# DNA topoisomerase IB, large subunit (Tb927.4.1330), Trypanosoma brucei

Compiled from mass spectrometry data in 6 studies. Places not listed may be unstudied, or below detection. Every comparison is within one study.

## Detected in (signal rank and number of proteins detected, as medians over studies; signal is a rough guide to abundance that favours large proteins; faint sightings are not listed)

* bloodstream form; no. 800 of 3900 (1 study)
* cultured cells; no. 870 of 3700 (4 studies, 730 to 1100)

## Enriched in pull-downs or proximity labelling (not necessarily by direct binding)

* eYFP-MVP1 pull-down vs untagged parental control, Brij-36 low salt [anti-GFP pull-downs from procyclic-form Trypanosoma brucei brucei cells]: 2× (n=3)
* eYFP-MVP1 pull-down vs untagged parental control, Triton X-100 low salt [anti-GFP pull-downs from procyclic-form Trypanosoma brucei brucei cells]: 3.5× (n=3)